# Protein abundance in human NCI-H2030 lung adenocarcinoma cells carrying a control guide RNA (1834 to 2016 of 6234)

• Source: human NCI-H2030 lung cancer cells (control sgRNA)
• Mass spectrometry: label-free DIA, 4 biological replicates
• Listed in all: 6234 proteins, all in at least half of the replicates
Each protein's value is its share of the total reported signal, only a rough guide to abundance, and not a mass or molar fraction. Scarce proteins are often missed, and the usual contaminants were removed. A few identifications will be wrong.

{"rank": 1834, "gene name": "MAGT1", "accession": "Q9H0U3", "protein name": "Dolichyl-diphosphooligosaccharide--protein glycosyltransferase subunit MAGT1", "share (ppm)": 76}
{"rank": 1835, "gene name": "DYNLT1", "accession": "P63172", "protein name": "Dynein light chain Tctex-type 1", "share (ppm)": 76}
{"rank": 1836, "gene name": "SRGN", "accession": "P10124", "protein name": "Serglycin", "share (ppm)": 76}
{"rank": 1837, "gene name": "GTF2F1", "accession": "P35269", "protein name": "General transcription factor IIF subunit 1", "share (ppm)": 76}
{"rank": 1838, "gene name": "ZNF622", "accession": "Q969S3", "protein name": "Cytoplasmic 60S subunit biogenesis factor ZNF622", "share (ppm)": 76}
{"rank": 1839, "gene name": "CHMP4A", "accession": "Q9BY43", "protein name": "Charged multivesicular body protein 4a", "share (ppm)": 76}
{"rank": 1840, "gene name": "DRAP1", "accession": "Q14919", "protein name": "Dr1-associated corepressor", "share (ppm)": 76}
{"rank": 1841, "gene name": "MTAP", "accession": "Q13126", "protein name": "S-methyl-5'-thioadenosine phosphorylase", "share (ppm)": 76}
{"rank": 1842, "gene name": "HERC4", "accession": "Q5GLZ8", "protein name": "Probable E3 ubiquitin-protein ligase HERC4", "share (ppm)": 76}
{"rank": 1843, "gene name": "TAX1BP3", "accession": "O14907", "protein name": "Tax1-binding protein 3", "share (ppm)": 76}
{"rank": 1844, "gene name": "NCBP2", "accession": "P52298", "protein name": "Nuclear cap-binding protein subunit 2", "share (ppm)": 76}
{"rank": 1845, "gene name": "PSEN1", "accession": "P49768", "protein name": "Presenilin-1", "share (ppm)": 76}
{"rank": 1846, "gene name": "TMOD3", "accession": "Q9NYL9", "protein name": "Tropomodulin-3", "share (ppm)": 75}
{"rank": 1847, "gene name": "CARMIL1", "accession": "Q5VZK9", "protein name": "F-actin-uncapping protein LRRC16A", "share (ppm)": 75}
{"rank": 1848, "gene name": "NT5DC1", "accession": "Q5TFE4", "protein name": "5'-nucleotidase domain-containing protein 1", "share (ppm)": 75}
{"rank": 1849, "gene name": "ATOX1", "accession": "O00244", "protein name": "Copper transport protein ATOX1", "share (ppm)": 75}
{"rank": 1850, "gene name": "PPME1", "accession": "Q9Y570", "protein name": "Protein phosphatase methylesterase 1", "share (ppm)": 75}
{"rank": 1851, "gene name": "UBA3", "accession": "Q8TBC4", "protein name": "NEDD8-activating enzyme E1 catalytic subunit", "share (ppm)": 75}
{"rank": 1852, "gene name": "NCAPD2", "accession": "Q15021", "protein name": "Condensin complex subunit 1", "share (ppm)": 75}
{"rank": 1853, "gene name": "RBM17", "accession": "Q96I25", "protein name": "Splicing factor 45", "share (ppm)": 75}
{"rank": 1854, "gene name": "PAM16", "accession": "Q9Y3D7", "protein name": "Mitochondrial import inner membrane translocase subunit TIM16", "share (ppm)": 75}
{"rank": 1855, "gene name": "DDX56", "accession": "Q9NY93", "protein name": "Probable ATP-dependent RNA helicase DDX56", "share (ppm)": 75}
{"rank": 1856, "gene name": "HLA-B", "accession": "P01889", "protein name": "HLA class I histocompatibility antigen, B alpha chain", "share (ppm)": 75}
{"rank": 1857, "gene name": "ZC3HAV1", "accession": "Q7Z2W4", "protein name": "Zinc finger CCCH-type antiviral protein 1", "share (ppm)": 75}
{"rank": 1858, "gene name": "PRRC1", "accession": "Q96M27", "protein name": "Protein PRRC1", "share (ppm)": 75}
{"rank": 1859, "gene name": "MRPL27", "accession": "Q9P0M9", "protein name": "Large ribosomal subunit protein bL27m", "share (ppm)": 75}
{"rank": 1860, "gene name": "MRPL1", "accession": "Q9BYD6", "protein name": "Large ribosomal subunit protein uL1m", "share (ppm)": 75}
{"rank": 1861, "gene name": "DNAJB4", "accession": "Q9UDY4", "protein name": "DnaJ homolog subfamily B member 4", "share (ppm)": 75}
{"rank": 1862, "gene name": "TFPI", "accession": "P10646", "protein name": "Tissue factor pathway inhibitor", "share (ppm)": 75}
{"rank": 1863, "gene name": "PPOX", "accession": "P50336", "protein name": "Protoporphyrinogen oxidase", "share (ppm)": 75}
{"rank": 1864, "gene name": "MRPL21", "accession": "Q7Z2W9", "protein name": "Large ribosomal subunit protein bL21m", "share (ppm)": 75}
{"rank": 1865, "gene name": "CYFIP1", "accession": "Q7L576", "protein name": "Cytoplasmic FMR1-interacting protein 1", "share (ppm)": 75}
{"rank": 1866, "gene name": "PLPBP", "accession": "O94903", "protein name": "Pyridoxal phosphate homeostasis protein", "share (ppm)": 75}
{"rank": 1867, "gene name": "TXLNA", "accession": "P40222", "protein name": "Alpha-taxilin", "share (ppm)": 75}
{"rank": 1868, "gene name": "DERA", "accession": "Q9Y315", "protein name": "Deoxyribose-phosphate aldolase", "share (ppm)": 75}
{"rank": 1869, "gene name": "DDAH1", "accession": "O94760", "protein name": "N(G),N(G)-dimethylarginine dimethylaminohydrolase 1", "share (ppm)": 75}
{"rank": 1870, "gene name": "DHRS4L2/DHRS4", "accession": "Q6PKH6", "protein name": "Dehydrogenase/reductase SDR family member 4-like 2", "share (ppm)": 75}
{"rank": 1871, "gene name": "CRTAP", "accession": "O75718", "protein name": "Cartilage-associated protein", "share (ppm)": 75}
{"rank": 1872, "gene name": "CAMK2G/CAMK2D", "accession": "Q13555", "protein name": "Calcium/calmodulin-dependent protein kinase type II subunit gamma", "share (ppm)": 75}
{"rank": 1873, "gene name": "HMOX2", "accession": "P30519", "protein name": "Heme oxygenase 2", "share (ppm)": 74}
{"rank": 1874, "gene name": "SAMD11", "accession": "Q96NU1", "protein name": "Sterile alpha motif domain-containing protein 11", "share (ppm)": 74}
{"rank": 1875, "gene name": "UBR4", "accession": "Q5T4S7", "protein name": "E3 ubiquitin-protein ligase UBR4", "share (ppm)": 74}
{"rank": 1876, "gene name": "CCAR1", "accession": "Q8IX12", "protein name": "Cell division cycle and apoptosis regulator protein 1", "share (ppm)": 74}
{"rank": 1877, "gene name": "MRPS18A", "accession": "Q9NVS2", "protein name": "Large ribosomal subunit protein mL66", "share (ppm)": 74}
{"rank": 1878, "gene name": "TYMS", "accession": "P04818", "protein name": "Thymidylate synthase", "share (ppm)": 74}
{"rank": 1879, "gene name": "MICOS13", "accession": "Q5XKP0", "protein name": "MICOS complex subunit MIC13", "share (ppm)": 74}
{"rank": 1880, "gene name": "NUP153", "accession": "P49790", "protein name": "Nuclear pore complex protein Nup153", "share (ppm)": 74}
{"rank": 1881, "gene name": "PSMG3", "accession": "Q9BT73", "protein name": "Proteasome assembly chaperone 3", "share (ppm)": 74}
{"rank": 1882, "gene name": "UQCC2", "accession": "Q9BRT2", "protein name": "Ubiquinol-cytochrome c reductase complex assembly factor 2", "share (ppm)": 74}
{"rank": 1883, "gene name": "SPP1", "accession": "P10451", "protein name": "Osteopontin", "share (ppm)": 74}
{"rank": 1884, "gene name": "UTP18", "accession": "Q9Y5J1", "protein name": "U3 small nucleolar RNA-associated protein 18 homolog", "share (ppm)": 74}
{"rank": 1885, "gene name": "DNAJC3", "accession": "Q13217", "protein name": "DnaJ homolog subfamily C member 3", "share (ppm)": 74}
{"rank": 1886, "gene name": "PRKRA", "accession": "O75569", "protein name": "Interferon-inducible double-stranded RNA-dependent protein kinase activator A", "share (ppm)": 74}
{"rank": 1887, "gene name": "F11R", "accession": "Q9Y624", "protein name": "Junctional adhesion molecule A", "share (ppm)": 74}
{"rank": 1888, "gene name": "SFXN3", "accession": "Q9BWM7", "protein name": "Sideroflexin-3", "share (ppm)": 74}
{"rank": 1889, "gene name": "PDCD11", "accession": "Q14690", "protein name": "Protein RRP5 homolog", "share (ppm)": 74}
{"rank": 1890, "gene name": "PIK3CG", "accession": "P48736", "protein name": "Phosphatidylinositol 4,5-bisphosphate 3-kinase catalytic subunit gamma isoform", "share (ppm)": 74}
{"rank": 1891, "gene name": "AASDHPPT", "accession": "Q9NRN7", "protein name": "L-aminoadipate-semialdehyde dehydrogenase-phosphopantetheinyl transferase", "share (ppm)": 74}
{"rank": 1892, "gene name": "SEPTIN10", "accession": "Q9P0V9", "protein name": "Septin-10", "share (ppm)": 74}
{"rank": 1893, "gene name": "ALDH6A1", "accession": "Q02252", "protein name": "Methylmalonate-semialdehyde/malonate-semialdehyde dehydrogenase [acylating], mitochondrial", "share (ppm)": 74}
{"rank": 1894, "gene name": "PTPRS", "accession": "Q13332", "protein name": "Receptor-type tyrosine-protein phosphatase S", "share (ppm)": 74}
{"rank": 1895, "gene name": "RRP1", "accession": "P56182", "protein name": "Ribosomal RNA processing protein 1 homolog A", "share (ppm)": 73}
{"rank": 1896, "gene name": "TMEM123", "accession": "Q8N131", "protein name": "Porimin", "share (ppm)": 73}
{"rank": 1897, "gene name": "AGPS", "accession": "O00116", "protein name": "Alkyldihydroxyacetonephosphate synthase, peroxisomal", "share (ppm)": 73}
{"rank": 1898, "gene name": "CMAS", "accession": "Q8NFW8", "protein name": "N-acylneuraminate cytidylyltransferase", "share (ppm)": 73}
{"rank": 1899, "gene name": "KIF2A", "accession": "O00139", "protein name": "Kinesin-like protein KIF2A", "share (ppm)": 73}
{"rank": 1900, "gene name": "DUSP3", "accession": "P51452", "protein name": "Dual specificity protein phosphatase 3", "share (ppm)": 73}
{"rank": 1901, "gene name": "EXOSC6", "accession": "Q5RKV6", "protein name": "Exosome complex component MTR3", "share (ppm)": 73}
{"rank": 1902, "gene name": "NBEAL2", "accession": "Q6ZNJ1", "protein name": "Neurobeachin-like protein 2", "share (ppm)": 73}
{"rank": 1903, "gene name": "TJP1", "accession": "Q07157", "protein name": "Tight junction protein 1", "share (ppm)": 73}
{"rank": 1904, "gene name": "CEBPB", "accession": "P17676", "protein name": "CCAAT/enhancer-binding protein beta", "share (ppm)": 73}
{"rank": 1905, "gene name": "DNAJC7", "accession": "Q99615", "protein name": "DnaJ homolog subfamily C member 7", "share (ppm)": 73}
{"rank": 1906, "gene name": "SLC35F6", "accession": "Q8N357", "protein name": "Solute carrier family 35 member F6", "share (ppm)": 73}
{"rank": 1907, "gene name": "RABEPK", "accession": "Q7Z6M1", "protein name": "Rab9 effector protein with kelch motifs", "share (ppm)": 72}
{"rank": 1908, "gene name": "PBK", "accession": "Q96KB5", "protein name": "Lymphokine-activated killer T-cell-originated protein kinase", "share (ppm)": 72}
{"rank": 1909, "gene name": "RNF213", "accession": "Q63HN8", "protein name": "E3 ubiquitin-protein ligase RNF213", "share (ppm)": 72}
{"rank": 1910, "gene name": "EIF4A2", "accession": "Q14240", "protein name": "Eukaryotic initiation factor 4A-II", "share (ppm)": 72}
{"rank": 1911, "gene name": "GOLGB1", "accession": "Q14789", "protein name": "Golgin subfamily B member 1", "share (ppm)": 72}
{"rank": 1912, "gene name": "CISD2", "accession": "Q8N5K1", "protein name": "CDGSH iron-sulfur domain-containing protein 2", "share (ppm)": 72}
{"rank": 1913, "gene name": "LARP4B", "accession": "Q92615", "protein name": "La-related protein 4B", "share (ppm)": 72}
{"rank": 1914, "gene name": "DDX46", "accession": "Q7L014", "protein name": "Probable ATP-dependent RNA helicase DDX46", "share (ppm)": 72}
{"rank": 1915, "gene name": "GDAP1", "accession": "Q8TB36", "protein name": "Ganglioside-induced differentiation-associated protein 1", "share (ppm)": 72}
{"rank": 1916, "gene name": "NUP37", "accession": "Q8NFH4", "protein name": "Nucleoporin Nup37", "share (ppm)": 72}
{"rank": 1917, "gene name": "STX12", "accession": "Q86Y82", "protein name": "Syntaxin-12", "share (ppm)": 72}
{"rank": 1918, "gene name": "CYB5R1", "accession": "Q9UHQ9", "protein name": "NADH-cytochrome b5 reductase 1", "share (ppm)": 72}
{"rank": 1919, "gene name": "UBE2D1", "accession": "P51668", "protein name": "Ubiquitin-conjugating enzyme E2 D1", "share (ppm)": 72}
{"rank": 1920, "gene name": "AHR", "accession": "P35869", "protein name": "Aryl hydrocarbon receptor", "share (ppm)": 72}
{"rank": 1921, "gene name": "CDKN2A", "accession": "Q8N726", "protein name": "Tumor suppressor ARF", "share (ppm)": 72}
{"rank": 1922, "gene name": "XPNPEP1", "accession": "Q9NQW7", "protein name": "Xaa-Pro aminopeptidase 1", "share (ppm)": 72}
{"rank": 1923, "gene name": "DDX41", "accession": "Q9UJV9", "protein name": "Probable ATP-dependent RNA helicase DDX41", "share (ppm)": 72}
{"rank": 1924, "gene name": "FLII", "accession": "Q13045", "protein name": "Protein flightless-1 homolog", "share (ppm)": 72}
{"rank": 1925, "gene name": "SGTB", "accession": "Q96EQ0", "protein name": "Small glutamine-rich tetratricopeptide repeat-containing protein beta", "share (ppm)": 72}
{"rank": 1926, "gene name": "WDR55", "accession": "Q9H6Y2", "protein name": "WD repeat-containing protein 55", "share (ppm)": 72}
{"rank": 1927, "gene name": "UBE2G2", "accession": "P60604", "protein name": "Ubiquitin-conjugating enzyme E2 G2", "share (ppm)": 72}
{"rank": 1928, "gene name": "LAMC1", "accession": "P11047", "protein name": "Laminin subunit gamma-1", "share (ppm)": 72}
{"rank": 1929, "gene name": "AKR1E2", "accession": "Q96JD6", "protein name": "1,5-anhydro-D-fructose reductase", "share (ppm)": 72}
{"rank": 1930, "gene name": "CACNA1E", "accession": "Q15878", "protein name": "Voltage-dependent R-type calcium channel subunit alpha-1E", "share (ppm)": 72}
{"rank": 1931, "gene name": "DHCR24", "accession": "Q15392", "protein name": "Delta(24)-sterol reductase", "share (ppm)": 71}
{"rank": 1932, "gene name": "HEATR3", "accession": "Q7Z4Q2", "protein name": "HEAT repeat-containing protein 3", "share (ppm)": 71}
{"rank": 1933, "gene name": "TMED8", "accession": "Q6PL24", "protein name": "Protein TMED8", "share (ppm)": 71}
{"rank": 1934, "gene name": "CIAO2B", "accession": "Q9Y3D0", "protein name": "Cytosolic iron-sulfur assembly component 2B", "share (ppm)": 71}
{"rank": 1935, "gene name": "NDUFB7", "accession": "P17568", "protein name": "NADH dehydrogenase [ubiquinone] 1 beta subcomplex subunit 7", "share (ppm)": 71}
{"rank": 1936, "gene name": "FAM120A", "accession": "Q9NZB2", "protein name": "Constitutive coactivator of PPAR-gamma-like protein 1", "share (ppm)": 71}
{"rank": 1937, "gene name": "CD9", "accession": "P21926", "protein name": "CD9 antigen", "share (ppm)": 71}
{"rank": 1938, "gene name": "PEF1", "accession": "Q9UBV8", "protein name": "Peflin", "share (ppm)": 71}
{"rank": 1939, "gene name": "LEMD2", "accession": "Q8NC56", "protein name": "LEM domain-containing protein 2", "share (ppm)": 71}
{"rank": 1940, "gene name": "REPS1", "accession": "Q96D71", "protein name": "RalBP1-associated Eps domain-containing protein 1", "share (ppm)": 71}
{"rank": 1941, "gene name": "TMEM106B", "accession": "Q9NUM4", "protein name": "Transmembrane protein 106B", "share (ppm)": 71}
{"rank": 1942, "gene name": "PLRG1", "accession": "O43660", "protein name": "Pleiotropic regulator 1", "share (ppm)": 71}
{"rank": 1943, "gene name": "RER1", "accession": "O15258", "protein name": "Protein RER1", "share (ppm)": 71}
{"rank": 1944, "gene name": "METTL1", "accession": "Q9UBP6", "protein name": "tRNA (guanine-N(7)-)-methyltransferase", "share (ppm)": 71}
{"rank": 1945, "gene name": "MRPL43", "accession": "Q8N983", "protein name": "Large ribosomal subunit protein mL43", "share (ppm)": 71}
{"rank": 1946, "gene name": "PRKAA1", "accession": "Q13131", "protein name": "5'-AMP-activated protein kinase catalytic subunit alpha-1", "share (ppm)": 71}
{"rank": 1947, "gene name": "AGK", "accession": "Q53H12", "protein name": "Acylglycerol kinase, mitochondrial", "share (ppm)": 71}
{"rank": 1948, "gene name": "POLR2L", "accession": "P62875", "protein name": "DNA-directed RNA polymerases I, II, and III subunit RPABC5", "share (ppm)": 71}
{"rank": 1949, "gene name": "TRIM2", "accession": "Q9C040", "protein name": "Tripartite motif-containing protein 2", "share (ppm)": 71}
{"rank": 1950, "gene name": "NDUFB5", "accession": "O43674", "protein name": "NADH dehydrogenase [ubiquinone] 1 beta subcomplex subunit 5, mitochondrial", "share (ppm)": 71}
{"rank": 1951, "gene name": "PRCP", "accession": "P42785", "protein name": "Lysosomal Pro-X carboxypeptidase", "share (ppm)": 71}
{"rank": 1952, "gene name": "UBQLN4", "accession": "Q9NRR5", "protein name": "Ubiquilin-4", "share (ppm)": 71}
{"rank": 1953, "gene name": "GFM1", "accession": "Q96RP9", "protein name": "Elongation factor G, mitochondrial", "share (ppm)": 71}
{"rank": 1954, "gene name": "BCAP29", "accession": "Q9UHQ4", "protein name": "B-cell receptor-associated protein 29", "share (ppm)": 71}
{"rank": 1955, "gene name": "GRB2", "accession": "P62993", "protein name": "Growth factor receptor-bound protein 2", "share (ppm)": 71}
{"rank": 1956, "gene name": "TGOLN2", "accession": "O43493", "protein name": "Trans-Golgi network integral membrane protein 2", "share (ppm)": 70}
{"rank": 1957, "gene name": "YME1L1", "accession": "Q96TA2", "protein name": "ATP-dependent zinc metalloprotease YME1L1", "share (ppm)": 70}
{"rank": 1958, "gene name": "DUT", "accession": "P33316", "protein name": "Deoxyuridine 5'-triphosphate nucleotidohydrolase, mitochondrial", "share (ppm)": 70}
{"rank": 1959, "gene name": "PRRC2C", "accession": "Q9Y520", "protein name": "Protein PRRC2C", "share (ppm)": 70}
{"rank": 1960, "gene name": "PPM1A", "accession": "P35813", "protein name": "Protein phosphatase 1A", "share (ppm)": 70}
{"rank": 1961, "gene name": "NSA2", "accession": "O95478", "protein name": "Ribosome biogenesis protein NSA2 homolog", "share (ppm)": 70}
{"rank": 1962, "gene name": "NT5C2", "accession": "P49902", "protein name": "Cytosolic purine 5'-nucleotidase", "share (ppm)": 70}
{"rank": 1963, "gene name": "GTF3C1", "accession": "Q12789", "protein name": "General transcription factor 3C polypeptide 1", "share (ppm)": 70}
{"rank": 1964, "gene name": "CEBPZ", "accession": "Q03701", "protein name": "CCAAT/enhancer-binding protein zeta", "share (ppm)": 70}
{"rank": 1965, "gene name": "GTF2F2", "accession": "P13984", "protein name": "General transcription factor IIF subunit 2", "share (ppm)": 70}
{"rank": 1966, "gene name": "FLYWCH2", "accession": "Q96CP2", "protein name": "FLYWCH family member 2", "share (ppm)": 70}
{"rank": 1967, "gene name": "MRPL18", "accession": "Q9H0U6", "protein name": "Large ribosomal subunit protein uL18m", "share (ppm)": 70}
{"rank": 1968, "gene name": "WDHD1", "accession": "O75717", "protein name": "WD repeat and HMG-box DNA-binding protein 1", "share (ppm)": 70}
{"rank": 1969, "gene name": "BAIAP2L1", "accession": "Q9UHR4", "protein name": "BAR/IMD domain-containing adapter protein 2-like 1", "share (ppm)": 70}
{"rank": 1970, "gene name": "FAM114A2", "accession": "Q9NRY5", "protein name": "Protein FAM114A2", "share (ppm)": 70}
{"rank": 1971, "gene name": "PPIE", "accession": "Q9UNP9", "protein name": "Peptidyl-prolyl cis-trans isomerase E", "share (ppm)": 70}
{"rank": 1972, "gene name": "ZC3HAV1L", "accession": "Q96H79", "protein name": "Zinc finger CCCH-type antiviral protein 1-like", "share (ppm)": 70}
{"rank": 1973, "gene name": "PNO1", "accession": "Q9NRX1", "protein name": "RNA-binding protein PNO1", "share (ppm)": 70}
{"rank": 1974, "gene name": "TBRG4", "accession": "Q969Z0", "protein name": "FAST kinase domain-containing protein 4", "share (ppm)": 70}
{"rank": 1975, "gene name": "NDUFS4", "accession": "O43181", "protein name": "NADH dehydrogenase [ubiquinone] iron-sulfur protein 4, mitochondrial", "share (ppm)": 70}
{"rank": 1976, "gene name": "DGKG", "accession": "P49619", "protein name": "Diacylglycerol kinase gamma", "share (ppm)": 70}
{"rank": 1977, "gene name": "DPM3", "accession": "Q9P2X0", "protein name": "Dolichol-phosphate mannosyltransferase subunit 3", "share (ppm)": 69}
{"rank": 1978, "gene name": "NCOA5", "accession": "Q9HCD5", "protein name": "Nuclear receptor coactivator 5", "share (ppm)": 69}
{"rank": 1979, "gene name": "SARS2", "accession": "Q9NP81", "protein name": "Serine--tRNA ligase, mitochondrial", "share (ppm)": 69}
{"rank": 1980, "gene name": "CCDC6", "accession": "Q16204", "protein name": "Coiled-coil domain-containing protein 6", "share (ppm)": 69}
{"rank": 1981, "gene name": "GNA14/GNA11/GNAQ", "accession": "O95837", "protein name": "Guanine nucleotide-binding protein subunit alpha-14", "share (ppm)": 69}
{"rank": 1982, "gene name": "ITGA6", "accession": "P23229", "protein name": "Integrin alpha-6", "share (ppm)": 69}
{"rank": 1983, "gene name": "RABGGTB", "accession": "P53611", "protein name": "Geranylgeranyl transferase type-2 subunit beta", "share (ppm)": 69}
{"rank": 1984, "gene name": "GALK2", "accession": "Q01415", "protein name": "N-acetylgalactosamine kinase", "share (ppm)": 69}
{"rank": 1985, "gene name": "WAPL", "accession": "Q7Z5K2", "protein name": "Wings apart-like protein homolog", "share (ppm)": 69}
{"rank": 1986, "gene name": "LCMT1", "accession": "Q9UIC8", "protein name": "Leucine carboxyl methyltransferase 1", "share (ppm)": 69}
{"rank": 1987, "gene name": "HAX1", "accession": "O00165", "protein name": "HCLS1-associated protein X-1", "share (ppm)": 69}
{"rank": 1988, "gene name": "CHEK2", "accession": "O96017", "protein name": "Serine/threonine-protein kinase Chk2", "share (ppm)": 69}
{"rank": 1989, "gene name": "SPAG9", "accession": "O60271", "protein name": "C-Jun-amino-terminal kinase-interacting protein 4", "share (ppm)": 69}
{"rank": 1990, "gene name": "RHEB", "accession": "Q15382", "protein name": "GTP-binding protein Rheb", "share (ppm)": 69}
{"rank": 1991, "gene name": "SPTLC1", "accession": "O15269", "protein name": "Serine palmitoyltransferase 1", "share (ppm)": 69}
{"rank": 1992, "gene name": "OVCA2", "accession": "Q8WZ82", "protein name": "Esterase OVCA2", "share (ppm)": 69}
{"rank": 1993, "gene name": "SPRYD4", "accession": "Q8WW59", "protein name": "SPRY domain-containing protein 4", "share (ppm)": 69}
{"rank": 1994, "gene name": "PELO", "accession": "Q9BRX2", "protein name": "Protein pelota homolog", "share (ppm)": 69}
{"rank": 1995, "gene name": "LPCAT1", "accession": "Q8NF37", "protein name": "Lysophosphatidylcholine acyltransferase 1", "share (ppm)": 69}
{"rank": 1996, "gene name": "KPNA5/KPNA6", "accession": "O15131", "protein name": "Importin subunit alpha-6", "share (ppm)": 69}
{"rank": 1997, "gene name": "DERL1", "accession": "Q9BUN8", "protein name": "Derlin-1", "share (ppm)": 69}
{"rank": 1998, "gene name": "RBM4", "accession": "Q9BWF3", "protein name": "RNA-binding protein 4", "share (ppm)": 69}
{"rank": 1999, "gene name": "QTRT1", "accession": "Q9BXR0", "protein name": "Queuine tRNA-ribosyltransferase catalytic subunit 1", "share (ppm)": 68}
{"rank": 2000, "gene name": "FDXR", "accession": "P22570", "protein name": "NADPH:adrenodoxin oxidoreductase, mitochondrial", "share (ppm)": 68}
{"rank": 2001, "gene name": "MRPS23", "accession": "Q9Y3D9", "protein name": "Small ribosomal subunit protein mS23", "share (ppm)": 68}
{"rank": 2002, "gene name": "SIRT5", "accession": "Q9NXA8", "protein name": "NAD-dependent protein deacylase sirtuin-5, mitochondrial", "share (ppm)": 68}
{"rank": 2003, "gene name": "MRPL13", "accession": "Q9BYD1", "protein name": "Large ribosomal subunit protein uL13m", "share (ppm)": 68}
{"rank": 2004, "gene name": "TIMP1", "accession": "P01033", "protein name": "Metalloproteinase inhibitor 1", "share (ppm)": 68}
{"rank": 2005, "gene name": "PAK1IP1", "accession": "Q9NWT1", "protein name": "p21-activated protein kinase-interacting protein 1", "share (ppm)": 68}
{"rank": 2006, "gene name": "SNF8", "accession": "Q96H20", "protein name": "Vacuolar-sorting protein SNF8", "share (ppm)": 68}
{"rank": 2007, "gene name": "MRPS16", "accession": "Q9Y3D3", "protein name": "Small ribosomal subunit protein bS16m", "share (ppm)": 68}
{"rank": 2008, "gene name": "BMP8B/BMP8A", "accession": "P34820", "protein name": "Bone morphogenetic protein 8B", "share (ppm)": 68}
{"rank": 2009, "gene name": "MYH11", "accession": "P35749", "protein name": "Myosin-11", "share (ppm)": 68}
{"rank": 2010, "gene name": "JAGN1", "accession": "Q8N5M9", "protein name": "Protein jagunal homolog 1", "share (ppm)": 68}
{"rank": 2011, "gene name": "PLBD2", "accession": "Q8NHP8", "protein name": "Putative phospholipase B-like 2", "share (ppm)": 68}
{"rank": 2012, "gene name": "GEMIN2", "accession": "O14893", "protein name": "Gem-associated protein 2", "share (ppm)": 68}
{"rank": 2013, "gene name": "LAGE3", "accession": "Q14657", "protein name": "EKC/KEOPS complex subunit LAGE3", "share (ppm)": 68}
{"rank": 2014, "gene name": "AK3", "accession": "Q9UIJ7", "protein name": "GTP:AMP phosphotransferase AK3, mitochondrial", "share (ppm)": 67}
{"rank": 2015, "gene name": "RAB21", "accession": "Q9UL25", "protein name": "Ras-related protein Rab-21", "share (ppm)": 67}
{"rank": 2016, "gene name": "RANBP2", "accession": "P49792", "protein name": "E3 SUMO-protein ligase RanBP2", "share (ppm)": 67}